Arabinofuranose

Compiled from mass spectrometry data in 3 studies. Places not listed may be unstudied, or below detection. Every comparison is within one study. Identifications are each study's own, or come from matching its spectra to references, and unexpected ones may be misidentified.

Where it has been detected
• blood plasma (Homo sapiens) [1 study]
• feces (Homo sapiens with microbial community) [1 study]
• cultured cells (Staphylococcus aureus) [1 study]